Proteins photo-crosslinked by the oligobenzamide helix mimetic probe OB-b3 versus a null probe in human SJSA-1 osteosarcoma cells

SJSA-1 is a human osteosarcoma cell line with amplified MDM2, the ubiquitin ligase that binds and degrades the tumour suppressor p53. Living cells were treated for 4 h with OB-b3, an N-substituted oligobenzamide α-helix mimetic designed to block the p53–MDM2 interaction and fitted with a UV-activated diazirine crosslinker and an alkyne handle. After UV irradiation, labelled proteins were clicked to biotin-azide and captured on Neutravidin beads. The comparison is a null probe, a bare alkyne-diazirine tag on a phenyl ring that does not bind MDM2, given at 20 µM rather than 1 µM.

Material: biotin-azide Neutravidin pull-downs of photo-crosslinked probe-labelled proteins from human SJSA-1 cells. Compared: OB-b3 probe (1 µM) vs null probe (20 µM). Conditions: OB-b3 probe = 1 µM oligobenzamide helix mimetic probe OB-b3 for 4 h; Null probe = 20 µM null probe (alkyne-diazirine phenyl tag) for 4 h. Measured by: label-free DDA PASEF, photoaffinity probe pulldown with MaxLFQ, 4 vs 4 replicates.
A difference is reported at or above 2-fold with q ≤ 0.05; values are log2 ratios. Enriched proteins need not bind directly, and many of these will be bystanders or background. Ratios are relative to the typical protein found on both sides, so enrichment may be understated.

Of 1648 proteins tested, 496 were enriched.

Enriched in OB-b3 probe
symbol,log2_ratio
NUCB2,+5.0
RTN4,+4.8
PGRMC2,+4.3
CKAP4,+3.8
MPDU1,+3.6
PCYOX1L,+3.5
TMPO,+3.4
BCAP31,+3.4
CYB5B,+3.4
CANX,+3.2
TMCO1,+3.2
SSR1,+3.2
COX7A2,+3.0
LDAH,+3.0
HACD3,+2.9
ZMPSTE24,+2.8
SOAT1,+2.8
SACM1L,+2.7
KDELR1,+2.6
ERLIN1,+2.6
TOMM22,+2.6
VDAC2,+2.6
COMT,+2.5
ATP2A2,+2.5
LRRC59,+2.5
SEC62,+2.5
TMX1,+2.4
PCYOX1,+2.4
TMEM33,+2.3
HSD17B12,+2.3
P4HB,+2.3
SUN1,+2.3
PTRH2,+2.3
TMEM43,+2.2
CPT1A,+2.2
SLC44A1,+2.1
HSD17B4,+2.1
ELOVL5,+2.1
MAGT1,+2.1
MBOAT7,+2.1
ADPGK,+2.0
ITGB1,+2.0
HMOX2,+2.0
ATL3,+2.0
B4GALNT1,+2.0
MEST,+2.0
LBR,+2.0
SRPRB,+2.0
TRAM1,+2.0
REEP5,+1.8
PRAF2,+1.8
FAM114A2,+1.8
MOGS,+1.8
TM9SF3,+1.7
TSN,+1.7
RDH11,+1.7
SLC25A11,+1.7
LTA4H,+1.7
NR3C1,+1.6
ASPH,+1.6
TMED10,+1.6
ABCC1,+1.6
STT3B,+1.6
GHITM,+1.5
SLC25A24,+1.5
TMEM165,+1.5
TM9SF2,+1.5
IKBIP,+1.5
RPN1,+1.5
SURF4,+1.5
NUP37,+1.4
SLC7A1,+1.4
VDAC3,+1.4
BSG,+1.3
VDAC1,+1.3
SEC61A1,+1.3
NDUFB3,+1.3
LMAN1,+1.2
BAG6,+1.2
MT-CO2,+1.2
DPP3,+1.2
RPN2,+1.2
TMED9,+1.2
TECR,+1.2
CDK4,+1.2
ATP5PB,+1.2
LPCAT3,+1.2
KTN1,+1.2
GPD2,+1.1
PXDN,+1.1
DCTN2,+1.1
PHB2,+1.1
SLC7A5,+1.1
RSL1D1,+1.1
SUN2,+1.1
TMEM14C,+1.1
SEC22B,+1.1
SLC2A1,+1.0
ERLIN2,+1.0
SLC25A3,+1.0
VKORC1,+1.0
ACBD3,+1.0

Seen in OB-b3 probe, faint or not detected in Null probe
symbol,replicates_detected
HM13,4/4
SEL1L,4/4
NRM,4/4
SEC11A,4/4
YIF1A,4/4
PGRMC1,4/4
CEPT1,4/4
CLPTM1,4/4
MTDH,4/4
SGPL1,4/4
TAP1,4/4
ESYT2,4/4
CCDC47,4/4
VMP1,4/4
GPX8,4/4
NDC1,4/4
MTCH2,4/4
TBL2,4/4
TMEM245,4/4
RBM25,4/4
ENDOD1,4/4
TIMM17A,4/4
PON2,4/4
STING1,4/4
ALDH3A2,4/4
CRELD1,4/4
CLPTM1L,4/4
EPHX1,4/4
ICMT,4/4
NUCB1,4/4
BCAP29,4/4
AGPAT5,4/4
ILVBL,4/4
VKORC1L1,4/4
TUSC3,4/4
APOL2,4/4
GPAA1,4/4
STIM1,4/4
SPCS2,4/4
TOR1A,4/4
ZDHHC13,4/4
SPTLC1,4/4
BRI3BP,4/4
SYVN1,4/4
ABHD16A,4/4
VPS13D,4/4
EMC1,4/4
RFC4,4/4
RUSF1,4/4
TMED1,4/4
ANO10,4/4
ACOX1,4/4
CHST14,4/4
RTN1,4/4
SAMM50,4/4
SCCPDH,4/4
SLC35B2,4/4
TMX3,4/4
PIGU,4/4
TMEM214,4/4
NCSTN,4/4
CISD1,4/4
FADS2,4/4
ERGIC1,4/4
SELENOT,4/4
HSD17B11,4/4
EMD,4/4
CERS2,4/4
GOLT1B,4/4
COL13A1,4/4
SLC30A7,4/4
DNAJC1,4/4
AIG1,4/4
UCHL3,4/4
MGST3,4/4
ALG5,4/4
CLCC1,4/4
DDRGK1,4/4
TMEM259,4/4
CDKAL1,4/4
UNC93B1,4/4
ALG1,4/4
ARL6IP6,4/4
TRABD,4/4
TMEM68,4/4
YIF1B,4/4
SLC41A3,4/4
LEMD2,4/4
TMX4,4/4
SEC22A,4/4
DERL2,4/4
GSTM1,4/4
SPNS1,4/4
ALG9,4/4
APOOL,4/4
EMC4,4/4
FDFT1,4/4
ATP13A1,4/4
CDIPT,4/4
CDS2,4/4
BCAT1,4/4
MAN2A1,4/4
MGST2,4/4
DPY19L1,4/4
NSDHL,4/4
SLC25A20,4/4
KIRREL1,4/4
OPA1,4/4
CD151,4/4
NPTN,4/4
CYBRD1,4/4
OXA1L,4/4
LEMD3,4/4
SPPL2A,4/4
TMX2,4/4
MTAP,4/4
TP53I11,4/4
DCAKD,4/4
KDELR3,4/4
KIAA2013,4/4
MIA3,4/4
H3BN98,4/4
SMN1,4/4
ERGIC3,4/4
ATP1B1,4/4
C18orf32,4/4
ODR4,4/4
TMEM160,4/4
PIGK,4/4
TMEM230,4/4
SLC67A1,4/4
FADS1,4/4
OSTC,4/4
CD47,4/4
KDSR,4/4
CLINT1,4/4
TMEM126A,4/4
CLEC2B,4/4
TOR1B,4/4
DPY19L4,4/4
RBM14,4/4
ITM2C,4/4
LAMP1,4/4
CYP51A1,4/4
CYP27A1,4/4
PRXL2A,4/4
TMEM97,4/4
HSPA13,4/4
GALNT4,4/4
ACSL4,4/4
ATP2C1,4/4
SARAF,4/4
TOMM40,4/4
RHOC,4/4
WLS,4/4
TEX264,4/4
CNTNAP1,4/4
ATAD1,4/4
OCIAD1,4/4
RHBDD2,4/4
TMEM87A,4/4
UBE2I,4/4
HPCAL1,4/4
CYP20A1,4/4
P3H2,4/4
GPC4,4/4
TMTC3,4/4
ATP6V0D1,4/4
RETSAT,4/4
LMAN2,4/4
REEP3,4/4
AGK,4/4
YIPF3,4/4
TIMM22,4/4
CLGN,4/4
GALNT7,4/4
ALG11,4/4
PKD2,4/4
CYRIB,4/4
VMA21,4/4
ABCF2,4/4
SMPD4,4/4
MARCHF5,4/4
CISD2,4/4
ANO6,4/4
TMUB1,4/4
SF1,4/4
HBS1L,4/4
SLC1A5,4/4
NDUFA13,4/4
ERGIC2,4/4
ABCD1,4/4
PIGN,4/4
GNPDA1,4/4
SEC23IP,4/4
GFM1,4/4
AIFM1,4/4
MFGE8,4/4
CBX5,4/4
LMBR1,4/4
FAM3C,4/4
BNIP1,4/4
GGT7,4/4
SPR,4/4
STAU1,4/4
VMA12,4/4
SLC33A1,4/4
EMC6,4/4
NOP56,4/4
EXT2,4/4
ASAH1,4/4
GOLPH3L,4/4
CAMLG,4/4
PDE6D,4/4
ATAD3A,4/4
ADAM10,4/4
RCE1,4/4
VTA1,4/4
ELMOD2,4/4
UGT8,4/4
EMC10,4/4
DNAJC7,4/4
PTGR1,4/4
ANKRD13A,4/4
GPAT4,4/4
C3,4/4
FKBP8,4/4
TOR2A,4/4
SYAP1,4/4
SYNE3,4/4
TOR1AIP1,4/4
UBXN4,4/4
LPGAT1,4/4
ERO1A,4/4
DHCR24,4/4
ABHD13,4/4
SLC25A44,4/4
DHRS7B,4/4
ABCB1,4/4
WFS1,4/4
SNW1,4/4
HK2,4/4
VSNL1,4/4
FNDC3B,4/4
ARFGAP1,4/4
HLA-C,4/4
SPTLC2,4/4
ALG12,4/4
IDH3A,4/4
MAVS,4/4
PFDN2,4/4
SNX6,4/4
HDAC1,4/4
RETREG3,4/4
PAK2,4/4
SNX5,4/4
BTN2A1,4/4
AGFG1,4/4
FAM162A,4/4
AFG3L2,4/4
RAB21,4/4
SLC25A4,4/4
MYO1B,4/4
ZNF185,4/4
SF3B4,4/4
ARHGEF7,4/4
PTDSS1,4/4
MIA2,4/4
ACSL1,4/4
DTX3,4/4
SLC25A32,4/4
GALNT1,4/4
FUBP3,4/4
CYP2U1,4/4
ABHD6,4/4
NOMO2,4/4
GNPAT,4/4
FAR1,4/4
ACTR1A,4/4
DRG1,4/4
MXRA7,4/4
LAPTM4A,4/4
TPST1,4/4
BAIAP2,4/4
RAB32,4/4
TRA2A,4/4
STX8,4/4
ITGB5,4/4
CTBP2,4/4
SCAMP4,4/4
CAVIN1,4/4
NEMP1,4/4
M6PR,4/4
NCAPG2,4/4
RBMS1,4/4
ERMP1,4/4
LRRC8A,4/4
PANK4,4/4
SLC35G2,4/4
PPP2R2A,4/4
C2CD2,4/4
GRAMD2B,4/4
FITM2,4/4
FKBP10,4/4
ORMDL3,4/4
ANP32B,4/4
AAAS,4/4
GUSB,4/4
GPR89A,4/4
PSEN1,4/4
GOSR2,4/4
SLC25A40,4/4
NHERF1,4/4
ACTL6A,4/4
RHBDD1,4/4
CAPZA2,4/4
SLC35E1,4/4
AIFM2,4/4
RBM19,4/4
FZD2,4/4
ACOT9,4/4
POMK,4/4
POMGNT2,4/4
BZW2,4/4
ABHD5,4/4
GPAT3,4/4
MRTO4,4/4
TMEM41A,4/4
PITRM1,4/4
GOLGB1,4/4
ALCAM,4/4
COX15,4/4
PXMP2,4/4
CHCHD3,4/4
GLCE,4/4
LYSMD3,4/4
APEH,4/4
TMEM11,4/4
RAB24,4/4
SCAMP2,4/4
PRPF31,4/4
PEX11B,4/4
PEX16,4/4
EMC7,4/4
PUM2,4/4
DSG2,4/4
LAS1L,4/4
FUNDC2,4/4
GALK1,4/4
NDUFB10,4/4
MMGT1,4/4
GJA1,4/4
ACBD5,4/4
AUP1,4/4
ADAR,4/4
PIGS,4/4
ATP6AP2,4/4
MDM2,4/4
CDC73,4/4
TIAL1,4/4
SCYL1,4/4
NUP160,4/4
SPCS3,4/4
ARMCX3,4/4
ABHD10,4/4
LPCAT1,4/4
OSBP,4/4
RAB2B,4/4
NUDCD1,4/4
SELENON,4/4
DPY19L3,4/4
SAE1,4/4
GOLPH3,4/4
NQO1,4/4
MPZL1,4/4
MOV10,4/4
HSPBP1,4/4
CPT2,4/4
PTTG1IP,4/4
RAP1GDS1,4/4
CARS2,4/4
TAPT1,4/4
SBDS,4/4
CANT1,4/4
PIGQ,4/4
POGLUT2,4/4
SEPTIN8,4/4
SCD,4/4
TMED2,4/4
SFXN3,4/4
STK24,4/4
SRRT,4/4
PRPS1,4/4
TKFC,4/4

The most enriched proteins are mostly endoplasmic reticulum membrane proteins, such as reticulon-4, CKAP4, BCAP31, calnexin, translocon subunits (SSR1, SEC62), the signal peptidase subunit SEC11A and signal peptide peptidase HM13, along with a few mitochondrial outer membrane proteins such as VDAC2 and TOMM22. This pattern is largely shared with probes built on other helix mimetic scaffolds, so it probably reflects the probe partitioning into membranes rather than specific binding. Enrichment over the null probe alone does not show which proteins the unmodified inhibitor binds, which requires competition experiments; MDM2 was detected with this probe but not with the null probe.